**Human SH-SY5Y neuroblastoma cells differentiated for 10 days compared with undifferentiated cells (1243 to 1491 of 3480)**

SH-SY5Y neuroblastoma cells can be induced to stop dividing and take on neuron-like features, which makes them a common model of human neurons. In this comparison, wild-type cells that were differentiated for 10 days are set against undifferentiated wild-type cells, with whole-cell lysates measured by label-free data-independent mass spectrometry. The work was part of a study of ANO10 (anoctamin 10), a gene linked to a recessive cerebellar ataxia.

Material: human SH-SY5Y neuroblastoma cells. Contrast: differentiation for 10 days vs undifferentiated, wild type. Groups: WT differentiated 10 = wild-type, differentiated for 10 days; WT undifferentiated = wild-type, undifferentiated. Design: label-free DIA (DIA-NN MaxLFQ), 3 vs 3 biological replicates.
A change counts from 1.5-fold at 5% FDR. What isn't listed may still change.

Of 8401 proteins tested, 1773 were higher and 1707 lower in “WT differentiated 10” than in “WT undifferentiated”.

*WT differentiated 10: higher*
* EPDR1 [Q9UM22] | 2.3-fold, 3/3 agree
* CRLS1 [Q9UJA2] | 2.3-fold, 3/3 agree
* PDSS2 [Q86YH6] | 2.3-fold, 3/3 agree
* ECHS1 [P30084] | 2.3-fold, 3/3 agree
* VASN [Q6EMK4] | 2.3-fold, 3/3 agree
* PDK3 [Q15120] | 2.3-fold, 3/3 agree
* SLC6A15 [Q9H2J7] | 2.3-fold, 3/3 agree
* SLC44A1 [Q8WWI5] | 2.3-fold, 3/3 agree
* LETMD1 [Q6P1Q0] | 2.3-fold, 3/3 agree
* MMUT [P22033] | 2.3-fold, 3/3 agree
* SYNGR1 [O43759] | 2.3-fold, 3/3 agree
* HMGA1 [P17096] | 2.3-fold, 3/3 agree
* PLD1 [Q13393] | 2.3-fold, 3/3 agree
* CHCHD6 [Q9BRQ6] | 2.3-fold, 3/3 agree
* FKBP14 [Q9NWM8] | 2.3-fold, 3/3 agree
* LPCAT3 [Q6P1A2] | 2.3-fold, 3/3 agree
* POFUT2 [Q9Y2G5] | 2.3-fold, 3/3 agree
* TMX4 [Q9H1E5] | 2.3-fold, 3/3 agree
* NEMP2 [A6NFY4] | 2.3-fold, 3/3 agree
* FAM117A [Q9C073] | 2.3-fold, 3/3 agree
* PTTG1IP [P53801] | 2.3-fold, 3/3 agree
* CTSH [P09668] | 2.3-fold, 3/3 agree
* TPD52 [P55327] | 2.3-fold, 3/3 agree
* SLC67A1 [Q96BI1] | 2.3-fold, 3/3 agree
* EPB41 [P11171] | 2.3-fold, 3/3 agree
* PNPO [Q9NVS9] | 2.3-fold, 3/3 agree
* GNPTAB [Q3T906] | 2.3-fold, 3/3 agree
* PCK2 [Q16822] | 2.3-fold, 3/3 agree
* LIMK1 [P53667] | 2.3-fold, 3/3 agree
* NAMPT [P43490] | 2.3-fold, 3/3 agree
* ACAD10 [Q6JQN1] | 2.2-fold, 3/3 agree
* TMEM63B [Q5T3F8] | 2.2-fold, 3/3 agree
* ALG2 [Q9H553] | 2.2-fold, 3/3 agree
* CAVIN2 [O95810] | 2.2-fold, 3/3 agree
* CYBC1 [Q9BQA9] | 2.2-fold, 3/3 agree
* TXNRD2 [Q9NNW7] | 2.2-fold, 3/3 agree
* PFKFB2 [O60825] | 2.2-fold, 3/3 agree
* TRIOBP [Q9H2D6] | 2.2-fold, 3/3 agree
* DHCR24 [Q15392] | 2.2-fold, 3/3 agree
* NRBP1 [Q9UHY1] | 2.2-fold, 3/3 agree
* ADD3 [Q9UEY8] | 2.2-fold, 3/3 agree
* GLDC [P23378] | 2.2-fold, 3/3 agree
* TMEM87B [Q96K49] | 2.2-fold, 3/3 agree
* GLB1 [P16278] | 2.2-fold, 3/3 agree
* TBCEL [Q5QJ74] | 2.2-fold, 3/3 agree
* HLA-A [P04439] | 2.2-fold, 3/3 agree
* COMT [P21964] | 2.2-fold, 3/3 agree
* SIRT5 [Q9NXA8] | 2.2-fold, 3/3 agree
* THEM6 [Q8WUY1] | 2.2-fold, 3/3 agree
* OXSM [Q9NWU1] | 2.2-fold, 3/3 agree
* KIAA0319L [Q8IZA0] | 2.2-fold, 3/3 agree
* SLC35E2B [P0CK96] | 2.2-fold, 3/3 agree
* SLC16A1 [P53985] | 2.2-fold, 3/3 agree
* COA6 [Q5JTJ3] | 2.2-fold, 3/3 agree
* MOXD1 [Q6UVY6] | 2.2-fold, 3/3 agree
* RASSF5 [Q8WWW0] | 2.2-fold, 3/3 agree
* TMEM260 [Q9NX78] | 2.2-fold, 3/3 agree
* PCSK7 [Q16549] | 2.2-fold, 3/3 agree
* TOLLIP [Q9H0E2] | 2.2-fold, 3/3 agree
* C11orf54 [Q9H0W9] | 2.2-fold, 3/3 agree
* PTRH2 [Q9Y3E5] | 2.2-fold, 3/3 agree
* B2M [P61769] | 2.2-fold, 3/3 agree
* CCND1 [P24385] | 2.2-fold, 3/3 agree
* RAB5IF [Q9BUV8] | 2.2-fold, 3/3 agree
* STX3 [Q13277] | 2.2-fold, 3/3 agree
* PSD3 [Q9NYI0] | 2.2-fold, 3/3 agree
* UNC93B1 [Q9H1C4] | 2.2-fold, 3/3 agree
* PDP1 [Q9P0J1] | 2.2-fold, 3/3 agree
* NCOA7 [Q8NI08] | 2.2-fold, 3/3 agree
* FAM136A [Q96C01] | 2.2-fold, 3/3 agree
* TCTN2 [Q96GX1] | 2.2-fold, 3/3 agree
* ACP6 [Q9NPH0] | 2.2-fold, 3/3 agree
* SLC39A7 [Q92504] | 2.2-fold, 3/3 agree
* STOML2 [Q9UJZ1] | 2.2-fold, 3/3 agree
* COX15 [Q7KZN9] | 2.2-fold, 3/3 agree
* PHB1 [P35232] | 2.2-fold, 3/3 agree
* FBXL8 [Q96CD0] | 2.2-fold, 3/3 agree
* SERPINB8 [P50452] | 2.2-fold, 3/3 agree
* MECR [Q9BV79] | 2.2-fold, 3/3 agree
* RNF121 [Q9H920] | 2.2-fold, 3/3 agree
* HTRA2 [O43464] | 2.2-fold, 3/3 agree
* BORCS6 [Q96GS4] | 2.2-fold, 3/3 agree
* LAMA5 [O15230] | 2.2-fold, 3/3 agree
* CMBL [Q96DG6] | 2.2-fold, 3/3 agree
* BCAP31 [P51572] | 2.2-fold, 3/3 agree
* ETFA [P13804] | 2.2-fold, 3/3 agree
* RMND1 [Q9NWS8] | 2.2-fold, 3/3 agree
* TIMM44 [O43615] | 2.2-fold, 3/3 agree
* MON1B [Q7L1V2] | 2.2-fold, 3/3 agree
* TMCC1 [O94876] | 2.2-fold, 3/3 agree
* RIDA [P52758] | 2.2-fold, 3/3 agree
* TCTN3 [Q6NUS6] | 2.2-fold, 3/3 agree
* RNF149 [Q8NC42] | 2.2-fold, 3/3 agree
* DECR2 [Q9NUI1] | 2.2-fold, 3/3 agree
* TAMM41 [Q96BW9] | 2.2-fold, 3/3 agree
* NME3 [Q13232] | 2.2-fold, 3/3 agree
* MPDU1 [O75352] | 2.2-fold, 3/3 agree
* SDHC [Q99643] | 2.2-fold, 3/3 agree
* ACOT13 [Q9NPJ3] | 2.1-fold, 3/3 agree
* SERAC1 [Q96JX3] | 2.1-fold, 3/3 agree
* ZFTRAF1 [P0DTL6] | 2.1-fold, 3/3 agree
* SLC9A1 [P19634] | 2.1-fold, 3/3 agree
* GSTP1 [P09211] | 2.1-fold, 3/3 agree
* GUK1 [Q16774] | 2.1-fold, 3/3 agree
* AKR1A1 [P14550] | 2.1-fold, 3/3 agree
* FOXO1 [Q12778] | 2.1-fold, 3/3 agree
* GALNS [P34059] | 2.1-fold, 3/3 agree
* CCDC9B [Q6ZUT6] | 2.1-fold, 3/3 agree
* B4GALT5 [O43286] | 2.1-fold, 3/3 agree
* NDUFAF5 [Q5TEU4] | 2.1-fold, 3/3 agree
* PARL [Q9H300] | 2.1-fold, 3/3 agree
* RAB9B [Q9NP90] | 2.1-fold, 3/3 agree
* MOCOS [Q96EN8] | 2.1-fold, 3/3 agree
* ABHD14B [Q96IU4] | 2.1-fold, 3/3 agree
* SERINC1 [Q9NRX5] | 2.1-fold, 3/3 agree
* TPP1 [O14773] | 2.1-fold, 3/3 agree
* RNF130 [Q86XS8] | 2.1-fold, 3/3 agree
* LPGAT1 [Q92604] | 2.1-fold, 3/3 agree
* TOM1 [O60784] | 2.1-fold, 3/3 agree
* AGMAT [Q9BSE5] | 2.1-fold, 3/3 agree
* PITPNM2 [Q9BZ72] | 2.1-fold, 3/3 agree
* NDUFAF2 [Q8N183] | 2.1-fold, 3/3 agree
* CYC1 [P08574] | 2.1-fold, 3/3 agree
* AGPAT4 [Q9NRZ5] | 2.1-fold, 3/3 agree

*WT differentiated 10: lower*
* ZMYND8 [Q9ULU4] | 2.3-fold, 3/3 agree
* XPO6 [Q96QU8] | 2.3-fold, 3/3 agree
* PI4K2B [Q8TCG2] | 2.3-fold, 3/3 agree
* HDAC9 [Q9UKV0] | 2.3-fold, 3/3 agree
* KAT6B [Q8WYB5] | 2.3-fold, 3/3 agree
* TBC1D25 [Q3MII6] | 2.3-fold, 3/3 agree
* SNRNP35 [Q16560] | 2.3-fold, 2/2 agree
* OGFOD1 [Q8N543] | 2.3-fold, 3/3 agree
* HSPA2 [P54652] | 2.3-fold, 3/3 agree
* SMAD5 [Q99717] | 2.3-fold, 3/3 agree
* MPG [P29372] | 2.3-fold, 3/3 agree
* TARS3 [A2RTX5] | 2.3-fold, 3/3 agree
* PHF8 [Q9UPP1] | 2.3-fold, 3/3 agree
* MSRB2 [Q9Y3D2] | 2.3-fold, 3/3 agree
* MGA [Q8IWI9] | 2.3-fold, 3/3 agree
* ZNF521 [Q96K83] | 2.3-fold, 3/3 agree
* DOCK10 [Q96BY6] | 2.3-fold, 3/3 agree
* TRIM23 [P36406] | 2.3-fold, 2/2 agree
* KANSL1 [Q7Z3B3] | 2.2-fold, 3/3 agree
* TMBIM6 [P55061] | 2.2-fold, 3/3 agree
* CHST14 [Q8NCH0] | 2.2-fold, 3/3 agree
* SYNE1 [Q8NF91] | 2.2-fold, 3/3 agree
* TCF4 [P15884] | 2.2-fold, 3/3 agree
* PIAS4 [Q8N2W9] | 2.2-fold, 3/3 agree
* STK17B [O94768] | 2.2-fold, 3/3 agree
* SMYD2 [Q9NRG4] | 2.2-fold, 3/3 agree
* FAM32A [Q9Y421] | 2.2-fold, 3/3 agree
* NDUFB4 [O95168] | 2.2-fold, 3/3 agree
* KAT7 [O95251] | 2.2-fold, 3/3 agree
* ATG2A [Q2TAZ0] | 2.2-fold, 3/3 agree
* NHS [Q6T4R5] | 2.2-fold, 2/2 agree
* MTA2 [O94776] | 2.2-fold, 3/3 agree
* TMOD1 [P28289] | 2.2-fold, 3/3 agree
* NDUFS4 [O43181] | 2.2-fold, 3/3 agree
* ZNF532 [Q9HCE3] | 2.2-fold, 3/3 agree
* VIM [P08670] | 2.2-fold, 3/3 agree
* ZNF483 [Q8TF39] | 2.2-fold, 2/2 agree
* FOXC1 [Q12948] | 2.2-fold, 3/3 agree
* GNB5 [O14775] | 2.2-fold, 3/3 agree
* PCNT [O95613] | 2.2-fold, 3/3 agree
* JMJD6 [Q6NYC1] | 2.2-fold, 3/3 agree
* ETV3 [P41162] | 2.2-fold, 3/3 agree
* BRD1 [O95696] | 2.2-fold, 3/3 agree
* LRRC45 [Q96CN5] | 2.2-fold, 2/2 agree
* UHRF2 [Q96PU4] | 2.2-fold, 3/3 agree
* NUDT1 [P36639] | 2.2-fold, 3/3 agree
* TCF3 [P15923] | 2.2-fold, 2/2 agree
* CD320 [Q9NPF0] | 2.2-fold, 3/3 agree
* CEP152 [O94986] | 2.2-fold, 3/3 agree
* NDOR1 [Q9UHB4] | 2.2-fold, 3/3 agree
* MRFAP1 [Q9Y605] | 2.2-fold, 3/3 agree
* PPFIBP1 [Q86W92] | 2.2-fold, 3/3 agree
* PSIP1 [O75475] | 2.2-fold, 3/3 agree
* OTUD5 [Q96G74] | 2.2-fold, 3/3 agree
* PRAME [P78395] | 2.2-fold, 3/3 agree
* TIFA [Q96CG3] | 2.2-fold, 3/3 agree
* DALRD3 [Q5D0E6] | 2.2-fold, 3/3 agree
* TEAD1 [P28347] | 2.2-fold, 3/3 agree
* RSBN1L [Q6PCB5] | 2.2-fold, 3/3 agree
* TMEM214 [Q6NUQ4] | 2.2-fold, 3/3 agree
* MLLT10 [P55197] | 2.2-fold, 3/3 agree
* TFDP1 [Q14186] | 2.2-fold, 3/3 agree
* PLCD4 [Q9BRC7] | 2.2-fold, 3/3 agree
* NSMCE2 [Q96MF7] | 2.2-fold, 3/3 agree
* BICC1 [Q9H694] | 2.2-fold, 3/3 agree
* ZNF664 [Q8N3J9] | 2.2-fold, 3/3 agree
* CD109 [Q6YHK3] | 2.2-fold, 3/3 agree
* DNMT3A [Q9Y6K1] | 2.2-fold, 3/3 agree
* DLC1 [Q96QB1] | 2.2-fold, 3/3 agree
* COL5A2 [P05997] | 2.2-fold, 3/3 agree
* ZNF644 [Q9H582] | 2.2-fold, 3/3 agree
* HDAC7 [Q8WUI4] | 2.2-fold, 3/3 agree
* USP13 [Q92995] | 2.2-fold, 3/3 agree
* FSCN1 [Q16658] | 2.2-fold, 3/3 agree
* KCNAB1 [Q14722] | 2.2-fold, 3/3 agree
* BRPF3 [Q9ULD4] | 2.2-fold, 3/3 agree
* HMGN2 [P05204] | 2.2-fold, 3/3 agree
* PGAP1 [Q75T13] | 2.1-fold, 3/3 agree
* USP53 [Q70EK8] | 2.1-fold, 3/3 agree
* LDHA [P00338] | 2.1-fold, 3/3 agree
* PHIP [Q8WWQ0] | 2.1-fold, 3/3 agree
* KIAA1217 [Q5T5P2] | 2.1-fold, 3/3 agree
* DXO [O77932] | 2.1-fold, 3/3 agree
* COL18A1 [P39060] | 2.1-fold, 3/3 agree
* CRIM1 [Q9NZV1] | 2.1-fold, 3/3 agree
* PAM [P19021] | 2.1-fold, 3/3 agree
* DHX34 [Q14147] | 2.1-fold, 3/3 agree
* HLTF [Q14527] | 2.1-fold, 3/3 agree
* CCNC [P24863] | 2.1-fold, 3/3 agree
* JRKL [Q9Y4A0] | 2.1-fold, 3/3 agree
* CPNE2 [Q96FN4] | 2.1-fold, 3/3 agree
* GATAD2A [Q86YP4] | 2.1-fold, 3/3 agree
* SUMO2 [P61956] | 2.1-fold, 3/3 agree
* ZNF592 [Q92610] | 2.1-fold, 3/3 agree
* GTF2I [P78347] | 2.1-fold, 3/3 agree
* SGCB [Q16585] | 2.1-fold, 3/3 agree
* LARP4 [Q71RC2] | 2.1-fold, 3/3 agree
* MT-CO2 [P00403] | 2.1-fold, 3/3 agree
* RAP1GAP2 [Q684P5] | 2.1-fold, 2/2 agree
* SCARA3 [Q6AZY7] | 2.1-fold, 3/3 agree
* ZNF146 [Q15072] | 2.1-fold, 3/3 agree
* CDK6 [Q00534] | 2.1-fold, 3/3 agree
* CSE1L [P55060] | 2.1-fold, 3/3 agree
* TARBP2 [Q15633] | 2.1-fold, 3/3 agree
* MTMR10 [Q9NXD2] | 2.1-fold, 3/3 agree
* MAP3K3 [Q99759] | 2.1-fold, 3/3 agree
* PAXIP1 [Q6ZW49] | 2.1-fold, 3/3 agree
* EPC2 [Q52LR7] | 2.1-fold, 3/3 agree
* MBOAT1 [Q6ZNC8] | 2.1-fold, 3/3 agree
* JAK2 [O60674] | 2.1-fold, 2/2 agree
* BRD3 [Q15059] | 2.1-fold, 3/3 agree
* CRAMP1 [Q96RY5] | 2.1-fold, 3/3 agree
* SLC16A3 [O15427] | 2.1-fold, 3/3 agree
* USP3 [Q9Y6I4] | 2.1-fold, 3/3 agree
* AK6 [Q9Y3D8] | 2.1-fold, 3/3 agree
* ANKRD26 [Q9UPS8] | 2.1-fold, 3/3 agree
* IKBKE [Q14164] | 2.1-fold, 3/3 agree
* TELO2 [Q9Y4R8] | 2.1-fold, 3/3 agree
* CCDC106 [Q9BWC9] | 2.1-fold, 3/3 agree
* DPP10 [Q8N608] | 2.1-fold, 3/3 agree
* MSRB3 [Q8IXL7] | 2.1-fold, 3/3 agree
* CDYL [Q9Y232] | 2.1-fold, 3/3 agree
* TCAF1 [Q9Y4C2] | 2.1-fold, 3/3 agree
* FASTK [Q14296] | 2.1-fold, 3/3 agree
* ERCC6 [Q03468] | 2.1-fold, 3/3 agree